# C4B63_6g537, Putative P27 protein in Trypanosoma cruzi

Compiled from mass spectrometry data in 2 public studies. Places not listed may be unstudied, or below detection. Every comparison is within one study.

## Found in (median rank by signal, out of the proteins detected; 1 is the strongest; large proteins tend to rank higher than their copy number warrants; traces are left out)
* cultured cells	rank 280 of 3200 (1 study)
* trypomastigotes	rank 400 of 2300 (1 study)
* cultured cells (Trypanosoma cruzi with Rattus norvegicus)	rank 620 of 3100 (1 study)

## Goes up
* metacyclic trypomastigotes vs epimastigotes — Trypanosoma cruzi Sylvio X10 metacyclic trypomastigotes purified from culture vs Trypanosoma cruzi Sylvio X10 epimastigotes from axenic culture — 1.3× (n=4)

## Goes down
* amastigotes vs epimastigotes — Trypanosoma cruzi Sylvio X10 amastigotes purified from infected H9-C2 cardiomyocyte cultures vs Trypanosoma cruzi Sylvio X10 epimastigotes from axenic culture — 1.9× (n=4)
* cell-derived trypomastigotes vs epimastigotes — Trypanosoma cruzi Sylvio X10 cell culture-derived trypomastigotes from infected H9-C2 cardiomyocyte cultures vs Trypanosoma cruzi Sylvio X10 epimastigotes from axenic culture — 1.4× (n=4)